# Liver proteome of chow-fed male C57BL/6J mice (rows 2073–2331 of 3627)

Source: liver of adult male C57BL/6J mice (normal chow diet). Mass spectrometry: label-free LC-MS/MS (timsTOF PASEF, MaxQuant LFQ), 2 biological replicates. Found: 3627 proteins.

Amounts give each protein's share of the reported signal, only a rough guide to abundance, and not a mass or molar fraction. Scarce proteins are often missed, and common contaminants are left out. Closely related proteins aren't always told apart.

2073. Ogt (UDP-N-acetylglucosamine--peptide N-acetylglucosaminyltransferase 110 kDa subunit)	23 ppm
2074. Mylk (Myosin light chain kinase, smooth muscle)	23 ppm
2075. Mthfs (5-formyltetrahydrofolate cyclo-ligase)	23 ppm
2076. Itpr2 (Inositol 1,4,5-trisphosphate-gated calcium channel ITPR2)	23 ppm
2077. Srsf4 (Serine/arginine-rich splicing factor 4)	23 ppm
2078. Clmn (Calmin)	23 ppm
2079. Abca8b (ABC-type organic anion transporter ABCA8B)	23 ppm
2080. Iscu (Iron-sulfur cluster assembly enzyme ISCU)	23 ppm
2081. Tango2 (Transport and Golgi organization 2 homolog)	23 ppm
2082. Cyfip1 (Cytoplasmic FMR1-interacting protein 1)	23 ppm
2083. Zdhhc5 (Palmitoyltransferase ZDHHC5)	23 ppm, found in 1 of 2
2084. Emc4 (ER membrane protein complex subunit 4)	23 ppm
2085. Atp6v1h (V-type proton ATPase subunit H)	23 ppm
2086. Man1a1 (Mannosyl-oligosaccharide 1,2-alpha-mannosidase IA)	23 ppm
2087. Dhodh (Dihydroorotate dehydrogenase (quinone), mitochondrial)	22 ppm
2088. Mtfr1l (Mitochondrial fission regulator 1-like)	22 ppm
2089. Znf207 (BUB3-interacting and GLEBS motif-containing protein ZNF207)	22 ppm
2090. Snx6 (Sorting nexin-6)	22 ppm
2091. Psme3 (Proteasome activator complex subunit 3)	22 ppm
2092. Dhrs7 (Dehydrogenase/reductase SDR family member 7)	22 ppm
2093. Eml4 (Echinoderm microtubule-associated protein-like 4)	22 ppm
2094. Vps36 (Vacuolar protein-sorting-associated protein 36)	22 ppm
2095. Tlcd4 (TLC domain-containing protein 4)	22 ppm
2096. Fxn (Frataxin, mitochondrial)	22 ppm
2097. Serpinh1 (Serpin H1)	22 ppm
2098. Rras (Ras-related protein R-Ras)	22 ppm
2099. Csrp1 (Cysteine and glycine-rich protein 1)	22 ppm
2100. Gsdmd (Gasdermin-D)	22 ppm
2101. Abcf2 (ATP-binding cassette sub-family F member 2)	22 ppm
2102. Elovl2 (Very long chain fatty acid elongase 2)	22 ppm
2103. G6pdx (Glucose-6-phosphate 1-dehydrogenase X)	22 ppm
2104. Lsm2 (U6 snRNA-associated Sm-like protein LSm2)	22 ppm
2105. Klkb1 (Plasma kallikrein)	22 ppm
2106. Esyt1 (Extended synaptotagmin-1)	22 ppm
2107. Gfpt1 (Glutamine--fructose-6-phosphate aminotransferase [isomerizing] 1)	22 ppm
2108. Rnase4 (Ribonuclease 4)	22 ppm
2109. Ythdf3 (YTH domain-containing family protein 3)	22 ppm
2110. Add1 (Alpha-adducin)	22 ppm
2111. Cfi (Complement factor I)	22 ppm
2112. Eif2d (Eukaryotic translation initiation factor 2D)	22 ppm
2113. Etnk2 (Ethanolamine kinase 2)	22 ppm
2114. Mapk14 (Mitogen-activated protein kinase 14)	22 ppm
2115. Nudt5 (ADP-sugar pyrophosphatase)	22 ppm
2116. Anxa3 (Annexin A3)	22 ppm
2117. Mocos (Molybdenum cofactor sulfurase)	22 ppm
2118. Ero1a (ERO1-like protein alpha)	22 ppm
2119. Mrps22 (Small ribosomal subunit protein mS22)	22 ppm
2120. Rela (Transcription factor p65)	22 ppm
2121. Rab5a (Ras-related protein Rab-5A)	22 ppm
2122. Pex1 (Peroxisomal ATPase PEX1)	22 ppm
2123. Gpld1 (Phosphatidylinositol-glycan-specific phospholipase D)	22 ppm
2124. Srsf10 (Serine/arginine-rich splicing factor 10)	22 ppm
2125. Inpp1 (Inositol polyphosphate 1-phosphatase)	22 ppm
2126. Rprd1b (Regulation of nuclear pre-mRNA domain-containing protein 1B)	22 ppm
2127. Uba5 (Ubiquitin-like modifier-activating enzyme 5)	22 ppm
2128. Actbl2 (Beta-actin-like protein 2)	22 ppm
2129. Guk1 (Guanylate kinase)	22 ppm
2130. Srp14 (Signal recognition particle 14 kDa protein)	22 ppm
2131. Yme1l1 (ATP-dependent zinc metalloprotease YME1L1)	21 ppm
2132. Helz2 (3'-5' exoribonuclease HELZ2)	21 ppm
2133. Myh7 (Myosin-7)	21 ppm
2134. Baiap2 (BAR/IMD domain-containing adapter protein 2)	21 ppm
2135. Sorbs3 (Vinexin)	21 ppm
2136. Dsc2 (Desmocollin-2)	21 ppm
2137. Mrps26 (Small ribosomal subunit protein mS26)	21 ppm
2138. Mrpl53 (Large ribosomal subunit protein mL53)	21 ppm
2139. Tdrd3 (Tudor domain-containing protein 3)	21 ppm
2140. Casp7 (Caspase-7)	21 ppm
2141. Drg1 (Developmentally-regulated GTP-binding protein 1)	21 ppm
2142. Cops8 (COP9 signalosome complex subunit 8)	21 ppm
2143. Ufsp2 (Ufm1-specific protease 2)	21 ppm
2144. Arfgef1 (Brefeldin A-inhibited guanine nucleotide-exchange protein 1)	21 ppm
2145. Mpdu1 (Mannose-P-dolichol utilization defect 1 protein)	21 ppm
2146. Mtnd5 (NADH-ubiquinone oxidoreductase chain 5)	21 ppm
2147. Sfxn5 (Sideroflexin-5)	21 ppm
2148. Sri (Sorcin)	21 ppm
2149. Bri3bp (BRI3-binding protein)	21 ppm
2150. Hbs1l (HBS1-like protein)	21 ppm
2151. Cstf2t (Cleavage stimulation factor subunit 2 tau variant)	21 ppm
2152. Rbx1 (E3 ubiquitin-protein ligase RBX1)	21 ppm
2153. Stxbp3 (Syntaxin-binding protein 3)	21 ppm
2154. Supt5h (Transcription elongation factor SPT5)	21 ppm
2155. Zbtb20 (Zinc finger and BTB domain-containing protein 20)	21 ppm
2156. Pi4ka (Phosphatidylinositol 4-kinase alpha)	21 ppm
2157. Vamp8 (Vesicle-associated membrane protein 8)	21 ppm
2158. Bag6 (Large proline-rich protein BAG6)	21 ppm
2159. Rab32 (Ras-related protein Rab-32)	21 ppm
2160. Hpcal1 (Hippocalcin-like protein 1)	21 ppm
2161. Ube3a (Ubiquitin-protein ligase E3A)	20 ppm
2162. Fkbp5 (Peptidyl-prolyl cis-trans isomerase FKBP5)	20 ppm
2163. Cdv3 (Protein CDV3)	20 ppm
2164. Slc67a1 (Solute carrier family 22 member 18)	20 ppm
2165. Ccdc25 (Coiled-coil domain-containing protein 25)	20 ppm
2166. Usp7 (Ubiquitin carboxyl-terminal hydrolase 7)	20 ppm
2167. Stom (Stomatin)	20 ppm
2168. Epb41l5 (Band 4.1-like protein 5)	20 ppm
2169. Ttll12 (Tubulin--tyrosine ligase-like protein 12)	20 ppm
2170. Tmx1 (Thioredoxin-related transmembrane protein 1)	20 ppm
2171. Anxa1 (Annexin A1)	20 ppm
2172. Pik3ap1 (Phosphoinositide 3-kinase adapter protein 1)	20 ppm
2173. Casp6 (Caspase-6)	20 ppm
2174. Magt1 (Dolichyl-diphosphooligosaccharide--protein glycosyltransferase subunit MAGT1)	20 ppm
2175. Snrpa1 (U2 small nuclear ribonucleoprotein A')	20 ppm
2176. Prps2 (Ribose-phosphate pyrophosphokinase 2)	20 ppm
2177. Colgalt1 (Procollagen galactosyltransferase 1)	20 ppm
2178. Ldlr (Low-density lipoprotein receptor)	20 ppm
2179. Aga (N(4)-(beta-N-acetylglucosaminyl)-L-asparaginase)	20 ppm
2180. Ube2m (NEDD8-conjugating enzyme Ubc12)	20 ppm
2181. Vac14 (Protein VAC14 homolog)	20 ppm
2182. Sf3b5 (Splicing factor 3B subunit 5)	20 ppm
2183. Xrcc5 (X-ray repair cross-complementing protein 5)	20 ppm
2184. S100a8 (Protein S100-A8)	20 ppm
2185. Tm9sf4 (Transmembrane 9 superfamily member 4)	20 ppm
2186. Afg1l (AFG1-like ATPase)	20 ppm
2187. Sec62 (Translocation protein SEC62)	20 ppm
2188. Atrx (Transcriptional regulator ATRX)	20 ppm
2189. Smarcc2 (SWI/SNF complex subunit SMARCC2)	20 ppm
2190. Lims2 (LIM and senescent cell antigen-like-containing domain protein 2)	20 ppm
2191. Erg28 (Ergosterol biosynthetic protein 28 homolog)	20 ppm
2192. Gar1 (H/ACA ribonucleoprotein complex subunit 1)	19 ppm
2193. Tbc1d15 (TBC1 domain family member 15)	19 ppm
2194. Gnpat (Dihydroxyacetone phosphate acyltransferase)	19 ppm, found in 1 of 2
2195. Mpp1 (55 kDa erythrocyte membrane protein)	19 ppm
2196. Nutf2 (Nuclear transport factor 2)	19 ppm
2197. Lamtor5 (Ragulator complex protein LAMTOR5)	19 ppm
2198. Snx1 (Sorting nexin-1)	19 ppm
2199. Slc2a9 (Solute carrier family 2, facilitated glucose transporter member 9)	19 ppm
2200. Insr (Insulin receptor)	19 ppm
2201. Celf1 (CUGBP Elav-like family member 1)	19 ppm
2202. Rnf114 (E3 ubiquitin-protein ligase RNF114)	19 ppm
2203. Cdc5l (Cell division cycle 5-like protein)	19 ppm
2204. Scarb1 (Scavenger receptor class B member 1)	19 ppm
2205. Ccdc51 (Mitochondrial potassium channel)	19 ppm
2206. Zbtb8os (Protein archease)	19 ppm
2207. Tpk1 (Thiamine pyrophosphokinase 1)	19 ppm
2208. Bola2 (BolA-like protein 2)	19 ppm
2209. Glyr1 (Cytokine-like nuclear factor N-PAC)	19 ppm
2210. Fam210a (Protein FAM210A)	19 ppm
2211. Glg1 (Golgi apparatus protein 1)	19 ppm
2212. Cdc37 (Hsp90 co-chaperone Cdc37)	19 ppm
2213. Tsnax (Translin-associated protein X)	19 ppm
2214. Snrpf (Small nuclear ribonucleoprotein F)	19 ppm
2215. Ada (Adenosine deaminase)	19 ppm
2216. Parva (Alpha-parvin)	19 ppm
2217. Cisd2 (CDGSH iron-sulfur domain-containing protein 2)	19 ppm, found in 1 of 2
2218. Acot3 (Acyl-coenzyme A thioesterase 3)	19 ppm
2219. Ndufaf4 (NADH dehydrogenase [ubiquinone] 1 alpha subcomplex assembly factor 4)	19 ppm
2220. Gopc (Golgi-associated PDZ and coiled-coil motif-containing protein)	19 ppm
2221. Herc4 (Probable E3 ubiquitin-protein ligase HERC4)	19 ppm
2222. Rbpms2 (RNA-binding protein with multiple splicing 2)	19 ppm
2223. Bola3 (BolA-like protein 3)	19 ppm
2224. Jchain (Immunoglobulin J chain)	19 ppm
2225. Rcc1 (Regulator of chromosome condensation)	19 ppm
2226. Mrpl44 (Large ribosomal subunit protein mL44)	19 ppm
2227. Sgk2 (Serine/threonine-protein kinase Sgk2)	19 ppm
2228. Actl6a (Actin-like protein 6A)	19 ppm
2229. Pts (6-pyruvoyl tetrahydrobiopterin synthase)	19 ppm
2230. Nudt21 (Cleavage and polyadenylation specificity factor subunit 5)	19 ppm
2231. Ddah2 (Putative hydrolase DDAH2)	19 ppm
2232. Igsf1 (Immunoglobulin superfamily member 1)	19 ppm, found in 1 of 2
2233. Aup1 (Lipid droplet-regulating VLDL assembly factor AUP1)	19 ppm
2234. Mob1a/Mob1b (MOB kinase activator 1A)	19 ppm
2235. Dtd2 (D-aminoacyl-tRNA deacylase 2)	18 ppm
2236. Hectd1 (E3 ubiquitin-protein ligase HECTD1)	18 ppm
2237. Csk (Tyrosine-protein kinase CSK)	18 ppm
2238. Clip1 (CAP-Gly domain-containing linker protein 1)	18 ppm
2239. Stk24 (Serine/threonine-protein kinase 24)	18 ppm
2240. Col4a1 (Collagen alpha-1(IV) chain)	18 ppm
2241. Brcc3 (Lys-63-specific deubiquitinase BRCC36)	18 ppm
2242. Uba6 (Ubiquitin-like modifier-activating enzyme 6)	18 ppm
2243. Gnpda1 (Glucosamine-6-phosphate deaminase 1)	18 ppm
2244. Tmem135 (Transmembrane protein 135)	18 ppm
2245. Nup155 (Nuclear pore complex protein Nup155)	18 ppm
2246. C5 (Complement C5)	18 ppm
2247. Myo1e (Unconventional myosin-Ie)	18 ppm
2248. Mrpl22 (Large ribosomal subunit protein uL22m)	18 ppm
2249. Fhl1 (Four and a half LIM domains protein 1)	18 ppm
2250. Numb (Protein numb homolog)	18 ppm
2251. Rnf213 (E3 ubiquitin-protein ligase RNF213)	18 ppm
2252. Snx9 (Sorting nexin-9)	18 ppm
2253. Tnpo3 (Transportin-3)	18 ppm
2254. Prmt1 (Protein arginine N-methyltransferase 1)	18 ppm
2255. Mrps18b (Small ribosomal subunit protein mS40)	18 ppm
2256. Golim4 (Golgi integral membrane protein 4)	18 ppm
2257. Cnpy3 (Protein canopy homolog 3)	18 ppm
2258. Nub1 (NEDD8 ultimate buster 1)	18 ppm
2259. Fam210b (Protein FAM210B, mitochondrial)	18 ppm
2260. Hp1bp3 (Heterochromatin protein 1-binding protein 3)	18 ppm
2261. Hdhd2 (Haloacid dehalogenase-like hydrolase domain-containing protein 2)	18 ppm
2262. Scyl2 (SCY1-like protein 2)	18 ppm
2263. Fam234a (Protein FAM234A)	18 ppm
2264. Ece1 (Endothelin-converting enzyme 1)	18 ppm
2265. Ddx39a (ATP-dependent RNA helicase DDX39A)	18 ppm
2266. Krt19 (Keratin, type I cytoskeletal 19)	18 ppm
2267. Ppp2r5a (Serine/threonine-protein phosphatase 2A 56 kDa regulatory subunit alpha isoform)	18 ppm
2268. Bcs1l (Mitochondrial chaperone BCS1)	18 ppm
2269. Svil (Supervillin)	18 ppm
2270. Rbm8a (RNA-binding protein 8A)	18 ppm
2271. Cavin2 (Caveolae-associated protein 2)	18 ppm
2272. Yars2 (Tyrosine--tRNA ligase, mitochondrial)	18 ppm
2273. Pea15 (Astrocytic phosphoprotein PEA-15)	18 ppm
2274. Sars2 (Serine--tRNA ligase, mitochondrial)	18 ppm
2275. Cd1d1/Cd1d2 (Antigen-presenting glycoprotein CD1d1)	18 ppm
2276. Slco2b1 (Solute carrier organic anion transporter family member 2B1)	18 ppm
2277. S100a9 (Protein S100-A9)	18 ppm
2278. Eif3k (Eukaryotic translation initiation factor 3 subunit K)	18 ppm
2279. Pde8a (High affinity cAMP-specific and IBMX-insensitive 3',5'-cyclic phosphodiesterase 8A)	18 ppm
2280. Ppt2 (Lysosomal thioesterase PPT2)	17 ppm
2281. Tpm1 (Tropomyosin alpha-1 chain)	17 ppm
2282. Tmed3 (Transmembrane emp24 domain-containing protein 3)	17 ppm
2283. Farp2 (FERM, ARHGEF and pleckstrin domain-containing protein 2)	17 ppm
2284. Mrpl39 (Large ribosomal subunit protein mL39)	17 ppm
2285. Col6a2 (Collagen alpha-2(VI) chain)	17 ppm
2286. Fbxo3 (F-box only protein 3)	17 ppm
2287. Maip1 (m-AAA protease-interacting protein 1, mitochondrial)	17 ppm
2288. Birc6 (Dual E2 ubiquitin-conjugating enzyme/E3 ubiquitin-protein ligase BIRC6)	17 ppm
2289. Fcgrt (IgG receptor FcRn large subunit p51)	17 ppm
2290. Gna13 (Guanine nucleotide-binding protein subunit alpha-13)	17 ppm
2291. Sae1 (SUMO-activating enzyme subunit 1)	17 ppm
2292. Setd3 (Actin-histidine N-methyltransferase)	17 ppm
2293. Hcfc1 (Host cell factor 1)	17 ppm
2294. Sh3bgrl2 (SH3 domain-binding glutamic acid-rich-like protein 2)	17 ppm
2295. Tmem33 (Transmembrane protein 33)	17 ppm
2296. Bet1 (BET1 homolog)	17 ppm
2297. Idnk (Probable gluconokinase)	17 ppm
2298. Slc7a2 (Cationic amino acid transporter 2)	17 ppm
2299. Serpind1 (Heparin cofactor 2)	17 ppm
2300. Orm1/Orm2 (Alpha-1-acid glycoprotein 1)	17 ppm
2301. Nherf2 (Na(+)/H(+) exchange regulatory cofactor NHE-RF2)	17 ppm
2302. Ddx19a (ATP-dependent RNA helicase DDX19A)	17 ppm
2303. Prkab1 (5'-AMP-activated protein kinase subunit beta-1)	17 ppm
2304. Ipo9 (Importin-9)	17 ppm
2305. Pgghg (Protein-glucosylgalactosylhydroxylysine glucosidase)	17 ppm
2306. Iba57 (Iron-sulfur cluster assembly factor IBA57, mitochondrial)	17 ppm
2307. Ccdc124 (Coiled-coil domain-containing protein 124)	17 ppm
2308. Fam98b (Protein FAM98B)	17 ppm
2309. Ssrp1 (FACT complex subunit SSRP1)	17 ppm
2310. Kif21a (Kinesin-like protein KIF21A)	17 ppm
2311. Tysnd1 (Peroxisomal leader peptide-processing protease)	17 ppm
2312. Afm (Afamin)	17 ppm
2313. Pla2g15 (Lysosomal phospholipase A and acyltransferase)	17 ppm
2314. C4bpa (C4b-binding protein)	17 ppm
2315. Mrps30 (Large ribosomal subunit protein mL65)	17 ppm
2316. Prrc1 (Protein PRRC1)	17 ppm
2317. Cox20 (Cytochrome c oxidase assembly protein COX20, mitochondrial)	17 ppm
2318. Cmpk2 (UMP-CMP kinase 2, mitochondrial)	17 ppm
2319. Araf (Serine/threonine-protein kinase A-Raf)	17 ppm
2320. Eif2b5 (Translation initiation factor eIF2B subunit epsilon)	17 ppm
2321. Hira (Protein HIRA)	17 ppm, found in 1 of 2
2322. Fbxo6 (F-box only protein 6)	17 ppm
2323. Sirt3 (NAD-dependent protein deacetylase sirtuin-3)	17 ppm
2324. Cda (Cytidine deaminase)	17 ppm
2325. Lancl1 (Glutathione S-transferase LANCL1)	17 ppm
2326. Mrpl49 (Large ribosomal subunit protein mL49)	16 ppm
2327. Agk (Acylglycerol kinase, mitochondrial)	16 ppm
2328. Cog3 (Conserved oligomeric Golgi complex subunit 3)	16 ppm, found in 1 of 2
2329. Ndufaf7 (Protein arginine methyltransferase NDUFAF7, mitochondrial)	16 ppm
2330. Lhpp (Phospholysine phosphohistidine inorganic pyrophosphate phosphatase)	16 ppm
2331. Prkra (Interferon-inducible double-stranded RNA-dependent protein kinase activator A)	16 ppm